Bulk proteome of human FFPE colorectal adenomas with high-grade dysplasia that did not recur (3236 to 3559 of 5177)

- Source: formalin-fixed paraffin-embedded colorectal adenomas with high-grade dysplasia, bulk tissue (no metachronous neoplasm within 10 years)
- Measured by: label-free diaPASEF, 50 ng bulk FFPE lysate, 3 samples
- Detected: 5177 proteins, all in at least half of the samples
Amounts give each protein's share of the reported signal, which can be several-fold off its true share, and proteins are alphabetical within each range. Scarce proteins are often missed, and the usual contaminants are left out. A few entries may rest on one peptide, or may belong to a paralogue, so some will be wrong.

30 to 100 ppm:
ACAD10 (Acyl-CoA dehydrogenase family member 10); ACSL1 (Long-chain-fatty-acid--CoA ligase 1); AFG1L (AFG1-like ATPase); AGPS (Alkyldihydroxyacetonephosphate synthase, peroxisomal); AGT (Angiotensinogen); ALDOB (Fructose-bisphosphate aldolase B); ALOX5 (Polyunsaturated fatty acid 5-lipoxygenase); ANO6 (Anoctamin-6); AP3S1 (AP-3 complex subunit sigma-1); APAF1 (Apoptotic protease-activating factor 1); APOC3 (Apolipoprotein C-III); APOL1 (Apolipoprotein L1); ARAF (Serine/threonine-protein kinase A-Raf); ARFGEF1 (Brefeldin A-inhibited guanine nucleotide-exchange protein 1); ARSL (Arylsulfatase L); ATP1B3 (Sodium/potassium-transporting ATPase subunit beta-3); ATP8A1 (Phospholipid-transporting ATPase IA); BAG2 (BAG family molecular chaperone regulator 2); BAIAP2L1 (BAR/IMD domain-containing adapter protein 2-like 1); BCS1L (Mitochondrial chaperone BCS1); BET1L (BET1-like protein); BTF3 (Transcription factor BTF3); CALM2; CAVIN2 (Caveolae-associated protein 2); CBX1 (Chromobox protein homolog 1); CCDC134 (Coiled-coil domain-containing protein 134).
CDCP1 (CUB domain-containing protein 1); CDX2 (Homeobox protein CDX-2); CEBPZ (CCAAT/enhancer-binding protein zeta); CFI (Complement factor I); CGGBP1 (CGG triplet repeat-binding protein 1); CHCHD5 (Coiled-coil-helix-coiled-coil-helix domain-containing protein 5); CHCHD6 (MICOS complex subunit MIC25); CHPT1 (Cholinephosphotransferase 1); CIB1 (Calcium and integrin-binding protein 1); CISD1 (CDGSH iron-sulfur domain-containing protein 1); CKMT2 (Creatine kinase S-type, mitochondrial); CNIH4 (Protein cornichon homolog 4); COG2 (Conserved oligomeric Golgi complex subunit 2); CORO2A (Coronin-2A); CRIP2 (Cysteine-rich protein 2); CSRP2 (Cysteine and glycine-rich protein 2); CTPS2 (CTP synthase 2); CUL4B (Cullin-4B); CUL5 (Cullin-5); CYP20A1 (Cytochrome P450 20A1); CYTH2 (Cytohesin-2); CZIB (CXXC motif containing zinc binding protein); DAPK3 (Death-associated protein kinase 3); DBR1 (Lariat debranching enzyme); DDX50 (ATP-dependent RNA helicase DDX50); DDX51 (ATP-dependent RNA helicase DDX51).
DECR2 (Peroxisomal 2,4-dienoyl-CoA reductase [(3E)-enoyl-CoA-producing]); DENND4C (DENN domain-containing protein 4C); DGKD (Diacylglycerol kinase delta); DHRS11 (Dehydrogenase/reductase SDR family member 11); DIP2B (Disco-interacting protein 2 homolog B); DLG3 (Discs large MAGUK scaffold protein 3); DLGAP4 (Disks large-associated protein 4); DPCR1; DPY19L1 (Dpy-19 like C-mannosyltransferase 1); DR1 (Protein Dr1); DRG2 (Developmentally-regulated GTP-binding protein 2); DTX3L (E3 ubiquitin-protein ligase DTX3L); EFEMP1 (EGF-containing fibulin-like extracellular matrix protein 1); EIF2AK2 (Interferon-induced, double-stranded RNA-activated protein kinase); EIF2B2 (Translation initiation factor eIF2B subunit beta); EIF4EBP1 (Eukaryotic translation initiation factor 4E-binding protein 1); ELANE (Neutrophil elastase); ELN (Elastin); EPS15 (Epidermal growth factor receptor substrate 15); ERLIN1 (Erlin-1); EXOC5; EXOSC10 (Exosome complex component 10); F2 (Prothrombin); FERMT2 (Fermitin family homolog 2); FKBP15 (FK506-binding protein 15); FMOD (Fibromodulin).
FNTA (Protein farnesyltransferase/geranylgeranyltransferase type-1 subunit alpha); FUT8 (Alpha-(1,6)-fucosyltransferase); FYCO1 (FYVE and coiled-coil domain-containing protein 1); GATB (Glutamyl-tRNA(Gln) amidotransferase subunit B, mitochondrial); GLIPR2 (Golgi-associated plant pathogenesis-related protein 1); GNA14 (Guanine nucleotide-binding protein subunit alpha-14); GNG10 (Guanine nucleotide-binding protein G(I)/G(S)/G(O) subunit gamma-10); GOLGA5 (Golgin subfamily A member 5); GP2 (Pancreatic secretory granule membrane major glycoprotein GP2); GPNMB (Transmembrane glycoprotein NMB); GRHL2 (Grainyhead-like protein 2 homolog); GRIPAP1 (GRIP1-associated protein 1); GSDMB (Gasdermin-B); GSTA3 (Glutathione S-transferase); GSTM5 (Glutathione S-transferase Mu 5); GTF3C4 (General transcription factor 3C polypeptide 4); GTPBP3 (5-taurinomethyluridine-[tRNA] synthase subunit GTPB3, mitochondrial); H0YIV9 (Glutamyl-tRNA(Gln) amidotransferase subunit C, mitochondrial); H2AC20 (Histone H2A type 2-C); HEXIM1 (Protein HEXIM1); HGH1 (Protein HGH1 homolog); HMGCS1 (Hydroxymethylglutaryl-CoA synthase, cytoplasmic); HMGN5 (High mobility group nucleosome-binding domain-containing protein 5); HMOX2 (Heme oxygenase 2); HPCA (Neuron-specific calcium-binding protein hippocalcin); HRG (Histidine-rich glycoprotein).
HVCN1 (Voltage-gated hydrogen channel 1); IFI35 (Interferon-induced 35 kDa protein); IGKV3D-15 (Immunoglobulin kappa variable 3D-15); IGLL5 (Immunoglobulin lambda-like polypeptide 5); IMP4 (U3 small nucleolar ribonucleoprotein protein IMP4); INPP5D (Phosphatidylinositol 3,4,5-trisphosphate 5-phosphatase 1); INTS4 (Integrator complex subunit 4); KDM3B (Lysine-specific demethylase 3B); KLC1 (Kinesin light chain 1); KYAT3 (Kynurenine--oxoglutarate transaminase 3); LAGE3 (EKC/KEOPS complex subunit LAGE3); LAMB3 (Laminin subunit beta-3); LAMC2 (Laminin subunit gamma-2); LAMTOR5 (Ragulator complex protein LAMTOR5); LARP4 (La-related protein 4); LIG1 (DNA ligase 1); LMCD1 (LIM and cysteine-rich domains protein 1); LPIN2 (Phosphatidate phosphatase LPIN2); LRRC40 (Leucine-rich repeat-containing protein 40); LRSAM1 (E3 ubiquitin-protein ligase LRSAM1); LSM12 (LSM12 homolog); LUC7L3 (Luc7-like protein 3); MAN2A1 (Alpha-mannosidase 2); MANF (Mesencephalic astrocyte-derived neurotrophic factor); MAPRE2 (Microtubule-associated protein RP/EB family member 2); MARS2 (Methionine--tRNA ligase, mitochondrial).
MGAT1 (Alpha-1,3-mannosyl-glycoprotein 2-beta-N-acetylglucosaminyltransferase); MLF2 (Myeloid leukemia factor 2); MMTAG2 (Multiple myeloma tumor-associated protein 2); MROH1 (Maestro heat-like repeat-containing protein family member 1); MRPL28 (Large ribosomal subunit protein bL28m); MRPL40 (Large ribosomal subunit protein mL40); MRPL48 (Large ribosomal subunit protein mL48); MRPS14 (Small ribosomal subunit protein uS14m); MRPS22; MRPS5 (Small ribosomal subunit protein uS5m); MSH2 (DNA mismatch repair protein Msh2); MSH6 (DNA mismatch repair protein Msh6); MT-ND1 (NADH-ubiquinone oxidoreductase chain 1); MTCH1 (Mitochondrial carrier homolog 1); MTPN (Myotrophin); MYH10 (Myosin-10); MYO1G (Unconventional myosin-Ig); NACC1 (Nucleus accumbens-associated protein 1); NAGA (Alpha-N-acetylgalactosaminidase); NCAPD2 (Condensin complex subunit 1); NCK1 (SH2/SH3 adapter protein NCK1); NCK2 (Cytoplasmic protein NCK2); NELFA (Negative elongation factor complex member A); NFKBIB (NF-kappa-B inhibitor beta); NMNAT1 (Nicotinamide/nicotinic acid mononucleotide adenylyltransferase 1); NOC4L (Nucleolar complex protein 4 homolog).
NRIP1 (Nuclear receptor-interacting protein 1); NT5DC1 (5'-nucleotidase domain-containing protein 1); NUCB2 (Nucleobindin-2); NUCKS1 (Nuclear ubiquitous casein and cyclin-dependent kinase substrate 1); NUDT16 (U8 snoRNA-decapping enzyme); NUDT3 (Diphosphoinositol polyphosphate phosphohydrolase 1); OTUD5 (OTU domain-containing protein 5); PARP14 (Protein mono-ADP-ribosyltransferase PARP14); PCDH1 (Protocadherin-1); PCNX3 (Pecanex-like protein 3); PCP4 (Calmodulin regulator protein PCP4); PEX3 (Peroxisomal biogenesis factor 3); PI4KA (Phosphatidylinositol 4-kinase alpha); PLCB4 (1-phosphatidylinositol 4,5-bisphosphate phosphodiesterase beta-4); PLCG2 (1-phosphatidylinositol 4,5-bisphosphate phosphodiesterase gamma-2); POLR2H (DNA-directed RNA polymerases I, II, and III subunit RPABC3); POLR2L (DNA-directed RNA polymerases I, II, and III subunit RPABC5); POLR3A (DNA-directed RNA polymerase III subunit RPC1); PPIG (Peptidyl-prolyl cis-trans isomerase G); PPIL3 (Peptidyl-prolyl cis-trans isomerase-like 3); PPIP5K1 (Inositol hexakisphosphate and diphosphoinositol-pentakisphosphate kinase 1); PPP1R12C (Protein phosphatase 1 regulatory subunit 12C); PPP1R13L (RelA-associated inhibitor); PPP1R8 (Nuclear inhibitor of protein phosphatase 1); PPP2R1B (Serine/threonine-protein phosphatase 2A 65 kDa regulatory subunit A beta isoform); PPP2R5A (Serine/threonine-protein phosphatase 2A 56 kDa regulatory subunit alpha isoform).
PPP4R3A (Serine/threonine-protein phosphatase 4 regulatory subunit 3A); PPP6C (Serine/threonine-protein phosphatase 6 catalytic subunit); PRORP (Mitochondrial ribonuclease P catalytic subunit); PSEN1 (Presenilin-1); PTGR3 (Prostaglandin reductase 3); PXMP2 (Peroxisomal membrane protein 2); PYCR3 (Pyrroline-5-carboxylate reductase 3); QKI (KH domain-containing RNA-binding protein QKI); RAB27B (Ras-related protein Rab-27B); RABEP2 (Rab GTPase-binding effector protein 2); RABGGTB (Geranylgeranyl transferase type-2 subunit beta); RAP1GDS1 (Rap1 GTPase-GDP dissociation stimulator 1); RAPH1 (Ras association (RalGDS/AF-6) and pleckstrin homology domains 1); RBM47 (RNA-binding protein 47); RDH11 (Retinol dehydrogenase 11); RFC5 (Replication factor C subunit 5); RFT1 (Man(5)GlcNAc(2)-PP-dolichol translocation protein RFT1); RIDA (2-iminobutanoate/2-iminopropanoate deaminase); RNMT (mRNA cap guanine-N(7) methyltransferase); RPP30 (Ribonuclease P protein subunit p30); RPS6KB1 (Ribosomal protein S6 kinase beta-1); RRM2B (Ribonucleoside-diphosphate reductase subunit M2 B); SAFB2 (Scaffold attachment factor B2); SCARA5 (Scavenger receptor class A member 5); SCYL2 (SCY1-like protein 2); SEC24B (Protein transport protein Sec24B).
SEC24D (Protein transport protein Sec24D); SEC63 (Translocation protein SEC63 homolog); SLC25A4 (ADP/ATP translocase 1); SLC30A9 (Proton-coupled zinc antiporter SLC30A9, mitochondrial); SMARCB1 (SWI/SNF-related matrix-associated actin-dependent regulator of chromatin subfamily B member 1); SMC4 (Structural maintenance of chromosomes protein); SPOUT1 (28S rRNA (uridine-N(3))-methyltransferase); STAM2 (Signal transducing adapter molecule 2); STXBP6 (Syntaxin-binding protein 6); SUGP2 (SURP and G-patch domain containing 2); SUOX (Sulfite oxidase, mitochondrial); SUPT6H (Transcription elongation factor SPT6); SUPV3L1 (ATP-dependent RNA helicase SUPV3L1, mitochondrial); SURF6 (Surfeit locus protein 6); SYK (Tyrosine-protein kinase SYK); SYMPK (Symplekin); SYNM (Synemin); SYNRG (Synergin gamma); SYTL2 (Synaptotagmin-like protein 2); TACC1 (Transforming acidic coiled-coil-containing protein 1); TBC1D24 (TBC1 domain family member 24); THG1L (Probable tRNA(His) guanylyltransferase); THOC2 (THO complex subunit 2); THUMPD1 (THUMP domain-containing protein 1); TIMM21 (Mitochondrial import inner membrane translocase subunit Tim21); TIMP1 (Metalloproteinase inhibitor 1).
TKFC (Triokinase/FMN cyclase); TMA16 (Translation machinery-associated protein 16); TMC4 (Voltage-gated chloride channel TMC4); TNIK (TRAF2 and NCK-interacting protein kinase); TNPO2 (Transportin-2); TNS3 (Tensin-3); TOM1L2 (TOM1-like protein 2); TOR1B (Torsin-1B); TRIM16 (Tripartite motif containing 16); TRIM56 (E3 ubiquitin-protein ligase TRIM56); TRIP12 (E3 ubiquitin-protein ligase TRIP12); TRRAP (Transformation/transcription domain-associated protein); TTC9C (Tetratricopeptide repeat protein 9C); UBE2L6 (Ubiquitin/ISG15-conjugating enzyme E2 L6); UBXN4 (UBX domain-containing protein 4); UNC13D (Protein unc-13 homolog D); URM1 (Ubiquitin-related modifier 1); USP47 (Ubiquitin carboxyl-terminal hydrolase 47); UTP18 (U3 small nucleolar RNA-associated protein 18 homolog); UTP4 (U3 small nucleolar RNA-associated protein 4 homolog); VAT1 (Synaptic vesicle membrane protein VAT-1 homolog); WDR11 (WD repeat-containing protein 11); WDR44 (WD repeat-containing protein 44); XYLB (Xylulose kinase); YY1 (Transcriptional repressor protein YY1); ZC3H11A (Zinc finger CCCH domain-containing protein 11A).
ZC3H4 (Zinc finger CCCH domain-containing protein 4).

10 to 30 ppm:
AASDHPPT (L-aminoadipate-semialdehyde dehydrogenase-phosphopantetheinyl transferase); ACOT8 (Acyl-coenzyme A thioesterase 8); APP (Amyloid-beta precursor protein); ARHGEF5 (Rho guanine nucleotide exchange factor 5); BCL7C (B-cell CLL/lymphoma 7 protein family member C); BLOC1S3 (Biogenesis of lysosome-related organelles complex 1 subunit 3); BOP1 (Ribosome biogenesis protein BOP1); CCDC51 (Mitochondrial potassium channel).
CENPC (Centromere protein C); CES1 (Liver carboxylesterase 1); CTSC (Dipeptidyl peptidase 1); CXorf38 (Uncharacterized protein CXorf38); DDX49 (Probable ATP-dependent RNA helicase DDX49); DGLUCY (D-glutamate cyclase, mitochondrial); DIMT1 (Dimethyladenosine transferase); ELAC2 (Zinc phosphodiesterase ELAC protein 2).
FAM234A (Protein FAM234A); FBXL18 (F-box/LRR-repeat protein 18); GBA1 (Lysosomal acid glucosylceramidase); GGA2 (ADP-ribosylation factor-binding protein GGA2); GOLGA4 (Golgin subfamily A member 4); HLA-DRA (HLA class II histocompatibility antigen, DR alpha chain); HSBP1 (Heat shock factor-binding protein 1); HSF1 (Heat shock factor protein 1).
HTT (Huntingtin); INA (Alpha-internexin); MBD2 (Methyl-CpG-binding domain protein 2); MED23 (Mediator of RNA polymerase II transcription subunit 23); MEP1A (Meprin A subunit alpha); METTL26 (Methyltransferase-like 26); MMAA (Methylmalonic aciduria type A protein, mitochondrial); MTHFS (5-formyltetrahydrofolate cyclo-ligase).
NDUFAF4 (NADH dehydrogenase [ubiquinone] 1 alpha subcomplex assembly factor 4); NFRKB (Nuclear factor related to kappa-B-binding protein); NIF3L1 (NIF3-like protein 1); NIPSNAP3A (Protein NipSnap homolog 3A); NUFIP2 (FMR1-interacting protein NUFIP2); OSBPL8 (Oxysterol-binding protein-related protein 8); PEX11B (Peroxisomal membrane protein 11B); PGLYRP2 (N-acetylmuramoyl-L-alanine amidase).
PHF6 (PHD finger protein 6); PIGU (GPI-anchor transamidase component PIGU); PPM1F (Protein phosphatase 1F); PPWD1 (Peptidylprolyl isomerase domain and WD repeat-containing protein 1); PRR15L (Proline-rich protein 15-like protein); RBM5 (RNA-binding protein 5); RIN1 (Ras and Rab interactor 1); RIOX1 (Ribosomal oxygenase 1).
SCFD2 (Sec1 family domain-containing protein 2); SERINC5 (Serine incorporator 5); SGSH (N-sulphoglucosamine sulphohydrolase); SHPK (Sedoheptulokinase); SLMAP (Sarcolemmal membrane-associated protein); SMAP2 (Stromal membrane-associated protein 2); SPEN (Msx2-interacting protein); THNSL1 (Threonine synthase-like 1).
TNPO3 (Transportin-3); TRAM1 (Translocating chain-associated membrane protein 1); UBAP2L (Ubiquitin-associated protein 2-like); UBE3C (Ubiquitin-protein ligase E3C); VTI1B (Vesicle transport through interaction with t-SNAREs homolog 1B); WDR48 (WD repeat-containing protein 48); ZNF512 (Zinc finger protein 512).